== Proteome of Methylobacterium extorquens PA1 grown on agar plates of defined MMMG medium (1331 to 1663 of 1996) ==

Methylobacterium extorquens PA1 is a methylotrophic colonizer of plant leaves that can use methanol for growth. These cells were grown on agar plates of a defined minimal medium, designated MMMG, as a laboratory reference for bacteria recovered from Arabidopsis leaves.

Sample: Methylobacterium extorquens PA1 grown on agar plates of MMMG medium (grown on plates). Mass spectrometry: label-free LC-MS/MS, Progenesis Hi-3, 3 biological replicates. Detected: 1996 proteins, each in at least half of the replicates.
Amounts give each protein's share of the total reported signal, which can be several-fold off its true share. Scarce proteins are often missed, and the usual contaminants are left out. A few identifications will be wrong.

hypothetical protein (WP_012254077.1): 41 ppm; hypothetical protein (WP_012253079.1): 41 ppm; capsular biosynthesis protein (WP_042508816.1): 40 ppm; type I keratin 16 - human gi (ZZ_FGCZCont0188): 40 ppm; glycosyl transferase family 1 (WP_012254060.1): 40 ppm; hypothetical protein (WP_003602849.1): 40 ppm; phosphoglyceromutase (WP_012252955.1): 40 ppm; molybdenum cofactor sulfurase (WP_012253779.1): 40 ppm; threonine aldolase (WP_012254427.1): 40 ppm.
hypothetical protein (WP_012255691.1): 40 ppm; mannose-6-phosphate isomerase (WP_012252833.1): 40 ppm; NUDIX hydrolase (WP_042509156.1): 40 ppm; amidohydrolase (WP_012254547.1): 40 ppm; LytTR family transcriptional regulator (WP_012253078.1): 40 ppm; hypothetical protein (WP_012253981.1): 40 ppm; glutathione peroxidase (WP_012252122.1): 40 ppm; exodeoxyribonuclease III (WP_012255182.1): 40 ppm; hypothetical protein (WP_012255787.1): 39 ppm.
3-ketoacyl-ACP reductase (WP_012254669.1): 39 ppm; thiol:disulfide interchange protein (WP_012254001.1): 39 ppm; c-type cytochrome biogenesis protein CcmF (WP_012253031.1): 39 ppm; NAD dependent epimerase/dehydratase (WP_012255130.1): 39 ppm; glycerol-3-phosphate dehydrogenase (WP_012252468.1): 39 ppm; transcriptional repressor (WP_003604007.1): 39 ppm; multidrug ABC transporter substrate-binding protein (WP_012252749.1): 39 ppm; CDP-glucose 4,6-dehydratase (WP_012252569.1): 39 ppm; 2'-5' RNA ligase (WP_012255159.1): 39 ppm.
circadian clock protein KaiB (WP_012255251.1): 39 ppm; arabinose ABC transporter permease (WP_003600117.1): 38 ppm; cobyrinic acid a,c-diamide synthase (WP_012252730.1): 38 ppm; formate dehydrogenase accessory protein FdhD (WP_012254535.1): 38 ppm; cellulase (WP_042509152.1): 38 ppm; ACR family transporter (WP_012255441.1): 38 ppm; molybdenum cofactor biosynthesis protein (WP_012252172.1): 38 ppm; hypothetical protein (WP_012752885.1): 38 ppm; succinyl-diaminopimelate desuccinylase (WP_042508782.1): 38 ppm.
hypothetical protein (WP_012253695.1): 38 ppm; transcriptional regulator (WP_012254092.1): 38 ppm; dimethylhistidine N-methyltransferase (WP_012254497.1): 38 ppm; cyclohexadienyl dehydrogenase (WP_012253190.1): 38 ppm; hypothetical protein (WP_042508965.1): 38 ppm; cell division protein FtsK (WP_012253598.1): 38 ppm; ABC transporter (WP_003604446.1): 37 ppm; hypothetical protein (WP_015950690.1): 37 ppm; alpha/beta hydrolase (WP_042508781.1): 37 ppm.
NADPH:quinone reductase (WP_012253266.1): 37 ppm; hypothetical protein (WP_003601051.1): 37 ppm; type I pantothenate kinase (WP_012253961.1): 37 ppm; organic solvent tolerance protein OstA (WP_012253916.1): 37 ppm; multidrug ABC transporter ATP-binding protein (WP_012252178.1): 37 ppm; hypothetical protein (WP_012253125.1): 37 ppm; DEAD/DEAH box helicase (WP_012252086.1): 37 ppm; acylglycerophosphoethanolamine acyltransferase (WP_012253115.1): 36 ppm; hypothetical protein (WP_012252127.1): 36 ppm.
K2C4_HUMAN KERATIN, TYPE II CYTOSKELETAL 4 (CYTOK (ZZ_FGCZCont0024): 36 ppm; ABC transporter substrate-binding protein (WP_012254656.1): 36 ppm; ubiquinone biosynthesis protein UbiH (WP_012255088.1): 36 ppm; phosphoglycolate phosphatase, bacterial (WP_012253735.1): 36 ppm; cyclic nucleotide-binding protein (WP_042509278.1): 36 ppm; capsule polysaccharide transporter (WP_012252543.1): 36 ppm; pantetheine-phosphate adenylyltransferase (WP_003604674.1): 36 ppm; capsule polysaccharide transporter (WP_003605985.1): 36 ppm; glutathione S-transferase (WP_012253814.1): 36 ppm.
cold-shock protein (WP_012254331.1): 36 ppm; formyl transferase (WP_012252746.1): 36 ppm; protein-tyrosine-phosphatase (WP_012253943.1): 35 ppm; AMP nucleosidase (WP_003605238.1): 35 ppm; crossover junction endodeoxyribonuclease RuvA (WP_015951703.1): 35 ppm; phosphoribosyl-AMP cyclohydrolase (WP_012253709.1): 35 ppm; hypothetical protein (WP_042508835.1): 35 ppm; hypothetical protein (WP_003602368.1): 35 ppm; RND transporter MFP subunit (WP_012254180.1): 35 ppm.
hypothetical protein (WP_012252003.1): 35 ppm; Holliday junction DNA helicase RuvA (WP_012252665.1): 35 ppm; activator of HSP90 ATPase (WP_012255224.1): 35 ppm; hypothetical protein (WP_012254408.1): 35 ppm; hybrid sensor histidine kinase/response regulator (WP_012255250.1): 35 ppm; hypothetical protein (WP_003599448.1): 34 ppm; Tol-Pal system subunit TolQ (WP_012255803.1): 34 ppm; hypothetical protein (WP_012255588.1): 34 ppm; glucan biosynthesis glucosyltransferase H (WP_042509238.1): 34 ppm.
thymidylate synthase (WP_012254038.1): 34 ppm; mechanosensitive ion channel protein MscS (WP_042509277.1): 34 ppm; alpha-2-macroglobulin (WP_012253021.1): 34 ppm; L-asparaginase (WP_012252614.1): 34 ppm; DUF5076 domain-containing protein (WP_003597452.1): 34 ppm; two-component sensor histidine kinase (WP_012253381.1): 34 ppm; peptidase M48 (WP_012252980.1): 34 ppm; hypothetical protein (WP_012253357.1): 34 ppm; short-chain dehydrogenase (WP_012254159.1): 34 ppm.
hypothetical protein (WP_012252282.1): 34 ppm; magnesium chelatase ATPase subunit I (WP_012253920.1): 34 ppm; thiamine biosynthesis protein ThiF (WP_012253220.1): 34 ppm; NADP-dependent aryl-alcohol dehydrogenase (WP_012255687.1): 33 ppm; N-acetyltransferase GCN5 (WP_012255506.1): 33 ppm; metallophosphoesterase (WP_015822804.1): 33 ppm; gamma-glutamyltranspeptidase (WP_042508792.1): 33 ppm; hypothetical protein (WP_042509090.1): 33 ppm; hypothetical protein (WP_012255472.1): 33 ppm.
cytochrome c biogenesis protein CcmH (WP_012255380.1): 33 ppm; cytochrome c oxidase assembly protein (WP_012254531.1): 33 ppm; beta-ribofuranosylaminobenzene 5'-phosphate synthase (WP_012253386.1): 33 ppm; hypothetical protein (WP_012255791.1): 32 ppm; urease subunit gamma (WP_012252943.1): 32 ppm; pyridine nucleotide-disulfide oxidoreductase (WP_012252672.1): 32 ppm; oxidoreductase (WP_012254525.1): 32 ppm; metallophosphatase (WP_042508883.1): 32 ppm; nucleoside-diphosphate sugar epimerase (WP_042509138.1): 32 ppm.
2-amino-4-hydroxy-6-hydroxymethyldihydropteridine diphosphokinase (WP_012253372.1): 32 ppm; hypothetical protein (WP_012254737.1): 32 ppm; hypothetical protein (WP_012252205.1): 32 ppm; TonB-dependent receptor (WP_012252420.1): 32 ppm; hypothetical protein (WP_012252115.1): 32 ppm; cold-shock protein (WP_004446308.1): 31 ppm; histidine kinase (WP_012252882.1): 31 ppm; NADH pyrophosphatase (WP_012255532.1): 31 ppm; hypothetical protein (WP_042509151.1): 31 ppm.
molybdopterin molybdenumtransferase MoeA (WP_012254195.1): 31 ppm; ethanolamine utilization protein EutM (WP_012252198.1): 31 ppm; cyclic pyranopterin phosphate synthase MoaA (WP_012254028.1): 31 ppm; 3-oxoacyl-ACP reductase (WP_012252959.1): 31 ppm; hypothetical protein (WP_012255354.1): 31 ppm; peptidyl-tRNA hydrolase (WP_003598133.1): 30 ppm; large-conductance mechanosensitive channel (WP_003600729.1): 30 ppm; excinuclease ABC subunit B (WP_012255204.1): 30 ppm; molecular chaperone GroES (WP_012252478.1): 30 ppm.
hypothetical protein (WP_012255260.1): 30 ppm; acetylornithine deacetylase (WP_012252168.1): 30 ppm; sigma-54-dependent Fis family transcriptional regulator (WP_004446447.1): 30 ppm; hypothetical protein (WP_003603598.1): 30 ppm; heat-inducible transcriptional repressor HrcA (WP_012252194.1): 30 ppm; two-component system response regulator (WP_012255577.1): 30 ppm; photosynthetic reaction center cytochrome C subunit (WP_012254108.1): 30 ppm; competence damage-inducible protein A (WP_012254168.1): 30 ppm; malonyl-CoA decarboxylase (WP_012255774.1): 29 ppm.
type I methionyl aminopeptidase (WP_012252895.1): 29 ppm; hypothetical protein (WP_003597713.1): 29 ppm; 3-oxoacyl-ACP reductase (WP_012255473.1): 29 ppm; glycosyl transferase family 1 (WP_042508812.1): 29 ppm; hypothetical protein (WP_012253082.1): 29 ppm; hydrolase (WP_012253642.1): 29 ppm; thioredoxin-disulfide reductase (WP_012255463.1): 29 ppm; alpha-ketoglutarate decarboxylase (WP_012254536.1): 29 ppm; type II and III secretion system protein (WP_012253901.1): 29 ppm.
peptidase S49 (WP_012254414.1): 29 ppm; ABC transporter permease (WP_012252606.1): 29 ppm; ABC transporter permease (WP_012254730.1): 29 ppm; hypothetical protein (WP_012254416.1): 28 ppm; mandelate racemase (WP_012252244.1): 28 ppm; dehydrogenase (WP_012254167.1): 28 ppm; NAD(P)-dependent oxidoreductase (WP_012252710.1): 28 ppm; C4-dicarboxylate ABC transporter permease (WP_012253015.1): 28 ppm; hypothetical protein (WP_012253410.1): 28 ppm.
DNA repair protein RadA (WP_012255114.1): 28 ppm; nicotinamidase (WP_042508980.1): 28 ppm; EF-P lysine aminoacylase GenX (WP_012254328.1): 28 ppm; WP_012252087.1: 28 ppm; enoyl-CoA hydratase (WP_012255524.1): 28 ppm; 8-oxoguanine deaminase (WP_012254344.1): 27 ppm; hypothetical protein (WP_012255119.1): 27 ppm; VWA domain-containing protein (WP_012253123.1): 27 ppm; haloacid dehalogenase (WP_012254565.1): 27 ppm.
hypothetical protein (WP_012254403.1): 27 ppm; hypothetical protein (WP_012254529.1): 27 ppm; DNA mismatch repair protein MutS (WP_012255392.1): 27 ppm; hypothetical protein (WP_012252233.1): 27 ppm; TetR family transcriptional regulator (WP_012255444.1): 27 ppm; acylamide amidohydrolase (WP_004446579.1): 27 ppm; peptidase M48 (WP_012253541.1): 27 ppm; pyridoxal kinase (WP_003597787.1): 27 ppm; penicillin-binding protein (WP_042508710.1): 27 ppm.
hypothetical protein (WP_012253000.1): 27 ppm; MFS transporter (WP_003600588.1): 27 ppm; hypothetical protein (WP_003599084.1): 27 ppm; signal transduction histidine kinase (WP_012252593.1): 27 ppm; TetR family transcriptional regulator (WP_012252096.1): 26 ppm; Crp/Fnr family transcriptional regulator (WP_012254735.1): 26 ppm; siderophore biosynthesis protein IucA (WP_012254967.1): 26 ppm; acylphosphatase (WP_012254322.1): 26 ppm; class IV aminotransferase (WP_012255092.1): 26 ppm.
glycogen debranching enzyme (WP_012253153.1): 26 ppm; hemolysin (WP_042508823.1): 26 ppm; esterase (WP_012253195.1): 26 ppm; hybrid sensor histidine kinase/response regulator (WP_015824323.1): 26 ppm; transcriptional regulator MntR (WP_004446662.1): 26 ppm; polyhydroxyalkanoate depolymerase intracellular (WP_003604518.1): 26 ppm; precorrin-3B C(17)-methyltransferase (WP_012253059.1): 26 ppm; transcriptional regulator (WP_012253174.1): 26 ppm; cyclic nucleotide-binding protein (WP_015951328.1): 25 ppm.
hypothetical protein (WP_042508920.1): 25 ppm; flagellar hook protein FlgE (WP_012252429.1): 25 ppm; glycine dehydrogenase (aminomethyl-transferring) (WP_042508705.1): 25 ppm; DNA repair protein RecN (WP_012254284.1): 25 ppm; hypothetical protein (WP_012255045.1): 25 ppm; hypothetical protein (WP_042509030.1): 25 ppm; MerR family transcriptional regulator (WP_012253572.1): 25 ppm; hypothetical protein (WP_012253394.1): 25 ppm; microcin C ABC transporter ATP-binding protein YejF (WP_012253479.1): 25 ppm.
peroxiredoxin (WP_012255381.1): 25 ppm; cysteine--tRNA ligase (WP_012255788.1): 25 ppm; hypothetical protein (WP_012253192.1): 25 ppm; twin-arginine translocation pathway signal (WP_012255575.1): 25 ppm; 2-phenylethanol ABC transporter ATP-binding protein (WP_012253402.1): 25 ppm; hypothetical protein (WP_012254421.1): 25 ppm; hypothetical protein (WP_012254270.1): 25 ppm; glucan biosynthesis protein D (WP_012254202.1): 25 ppm; protein-tyrosine-phosphatase (WP_003598038.1): 24 ppm.
histidine kinase (WP_012255601.1): 24 ppm; acid phosphatase (WP_012253172.1): 24 ppm; dihydrodipicolinate synthase family protein (WP_012252438.1): 24 ppm; protein TolA (WP_012255802.1): 24 ppm; OsmC family protein (WP_012253908.1): 24 ppm; pilus assembly protein CpaE (WP_012253903.1): 24 ppm; short-chain dehydrogenase (WP_012254845.1): 24 ppm; FAD-binding monooxygenase (WP_012253662.1): 23 ppm; SAM-dependent methyltransferase (WP_012253887.1): 23 ppm.
nucleoside triphosphate pyrophosphohydrolase (WP_012255097.1): 23 ppm; chemotaxis response regulator protein-glutamate methylesterase (WP_012254187.1): 23 ppm; hypothetical protein (WP_012255729.1): 23 ppm; hypothetical protein (WP_012254119.1): 23 ppm; K2CF_HUMAN KERATIN, TYPE II CYTOSKELETAL 6F (CYT (ZZ_FGCZCont0233): 23 ppm; hypothetical protein (WP_042508966.1): 23 ppm; dihydrolipoyl dehydrogenase (WP_012255227.1): 23 ppm; biopolymer transporter ExbD (WP_003602809.1): 23 ppm; ABC transporter substrate-binding protein (WP_012254660.1): 23 ppm.
arsenate reductase (glutaredoxin) (WP_012253456.1): 23 ppm; signal transduction histidine kinase (WP_012252962.1): 23 ppm; ABC transporter (WP_012252609.1): 23 ppm; hypothetical protein (WP_012254514.1): 23 ppm; hybrid sensor histidine kinase/response regulator (WP_012255200.1): 23 ppm; ketoacyl reductase (WP_012255226.1): 23 ppm; hypothetical protein (WP_012255737.1): 23 ppm; hypothetical protein (WP_042509199.1): 23 ppm; bifunctional riboflavin kinase/FMN adenylyltransferase (WP_042508661.1): 23 ppm.
SAM-dependent methyltransferase (WP_012252784.1): 22 ppm; hypothetical protein (WP_012253432.1): 22 ppm; lytic transglycosylase (WP_012254368.1): 22 ppm; aminotransferase (WP_012253930.1): 22 ppm; carboxylate-amine ligase (WP_012255707.1): 22 ppm; ethanolamine utilization protein EutN (WP_012255880.1): 22 ppm; lactate dehydrogenase (WP_012255448.1): 22 ppm; chemotaxis response regulator protein-glutamate methylesterase (WP_012253140.1): 22 ppm; chorismate mutase (WP_012252404.1): 22 ppm.
molybdopterin synthase sulfur carrier subunit (WP_012254218.1): 22 ppm; hypothetical protein (WP_003601964.1): 22 ppm; patatin (WP_012255511.1): 22 ppm; hypothetical protein (WP_012254127.1): 22 ppm; hypothetical protein (WP_042508713.1): 22 ppm; hypothetical protein (WP_042508769.1): 22 ppm; hypothetical protein (WP_012254110.1): 22 ppm; hypothetical protein (WP_003607569.1): 22 ppm; oxidoreductase (WP_012254057.1): 22 ppm.
pilus assembly protein PilZ (WP_012255427.1): 22 ppm; dTDP-glucose 4,6-dehydratase (WP_012254407.1): 22 ppm; hypothetical protein (WP_003597176.1): 22 ppm; Zn-dependent hydrolase (WP_015821898.1): 21 ppm; hypothetical protein (WP_015821855.1): 21 ppm; TetR family transcriptional regulator (WP_012255459.1): 21 ppm; MucR family transcriptional regulator (WP_012255811.1): 21 ppm; methionyl-tRNA formyltransferase (WP_012253223.1): 21 ppm; lipid-A-disaccharide synthase (WP_012255730.1): 21 ppm.
alkanesulfonate monooxygenase (WP_012254659.1): 21 ppm; fructokinase (WP_012253762.1): 21 ppm; glutathione-dependent reductase (WP_012253699.1): 21 ppm; hypothetical protein (WP_012254899.1): 21 ppm; LysR family transcriptional regulator (WP_012252673.1): 20 ppm; hypothetical protein (WP_012253417.1): 20 ppm; hemolysin secretion protein D (WP_012252335.1): 20 ppm; flagellar export protein FliJ (WP_003599595.1): 20 ppm; twin arginine-targeting protein translocase TatB (WP_003605995.1): 20 ppm.
hypothetical protein (WP_012254700.1): 20 ppm; TetR family transcriptional regulator (WP_012255246.1): 20 ppm; formate dehydrogenase (WP_042508881.1): 20 ppm; membrane protein (WP_012253077.1): 20 ppm; lactate dehydrogenase (WP_042508709.1): 20 ppm; signal transduction histidine kinase (WP_012254569.1): 20 ppm; hypothetical protein (WP_012254968.1): 20 ppm; oxidoreductase (WP_012254431.1): 20 ppm; DNA-binding response regulator (WP_012255340.1): 20 ppm.
dolichol-phosphate mannosyltransferase (WP_012255303.1): 20 ppm; TIGR02302 family protein (WP_012253145.1): 19 ppm; cyclase/dehydrase (WP_042508832.1): 19 ppm; diacylglycerol kinase (WP_012254037.1): 19 ppm; hypothetical protein (WP_012252634.1): 19 ppm; DNA polymerase III subunit chi (WP_012255710.1): 19 ppm; hypothetical protein (WP_012252999.1): 19 ppm; GlcNAc-PI de-N-acetylase (WP_012254061.1): 19 ppm; peptidase M23 (WP_012252714.1): 19 ppm.
hydroxyneurosporene synthase (WP_042509203.1): 19 ppm; glucose-6-phosphate dehydrogenase (WP_042508775.1): 19 ppm; D-2-hydroxyacid dehydrogenase (WP_012252028.1): 19 ppm; hypothetical protein (WP_012255407.1): 19 ppm; molecular chaperone DjlA (WP_012252648.1): 19 ppm; ATP-binding protein (WP_012252422.1): 19 ppm; metal ABC transporter permease (WP_012254653.1): 19 ppm; hypothetical protein (WP_012254666.1): 19 ppm; phosphoribulokinase (WP_012252675.1): 19 ppm.
extensin (WP_012252206.1): 19 ppm; phosphoglycerate dehydrogenase (WP_012252411.1): 18 ppm; 3',5'-cyclic-nucleotide phosphodiesterase (WP_003600629.1): 18 ppm; tRNA-specific adenosine deaminase (WP_012253860.1): 18 ppm; urea ABC transporter substrate-binding protein (WP_012254636.1): 18 ppm; translation factor Sua5 (WP_012255248.1): 18 ppm; AFG1 family ATPase (WP_012252641.1): 18 ppm; carbon monoxide dehydrogenase (WP_012252917.1): 18 ppm; signal transduction histidine kinase (WP_012254549.1): 18 ppm.
signal transduction histidine kinase (WP_012254841.1): 18 ppm; hypothetical protein (WP_012254826.1): 18 ppm; PAS domain-containing sensor histidine kinase (WP_012253967.1): 18 ppm; hypothetical protein (WP_012252960.1): 18 ppm; 5-carboxymethyl-2-hydroxymuconate isomerase (WP_012254712.1): 18 ppm; amino acid ABC transporter ATP-binding protein (WP_042509255.1): 18 ppm; cupin (WP_012252982.1): 18 ppm; spermidine synthase (WP_012254137.1): 18 ppm; homoserine O-acetyltransferase (WP_003604427.1): 18 ppm.
type II restriction endonuclease (WP_012252084.1): 18 ppm; hypothetical protein (WP_012255396.1): 18 ppm; TonB-dependent receptor (WP_042509248.1): 18 ppm; hypothetical protein (WP_042508656.1): 18 ppm; CDP-paratose 2-epimerase (WP_012252286.1): 17 ppm; NUDIX hydrolase (WP_012255406.1): 17 ppm; hypothetical protein (WP_042508891.1): 17 ppm; ABC transporter substrate-binding protein (WP_003597623.1): 17 ppm; hypothetical protein (WP_012252557.1): 17 ppm.
LysR family transcriptional regulator (WP_012254759.1): 17 ppm; hypothetical protein (WP_042508664.1): 17 ppm; molybdopterin dehydrogenase (WP_012254882.1): 17 ppm; ribonuclease III (WP_012253717.1): 17 ppm; cytochrome-c peroxidase (WP_003600415.1): 17 ppm; hypothetical protein (WP_003599460.1): 17 ppm; transcriptional regulator (WP_003599335.1): 17 ppm; NAD(FAD)-dependent dehydrogenase (WP_012255034.1): 17 ppm; 6-carboxy-5,6,7,8-tetrahydropterin synthase (WP_003604191.1): 17 ppm.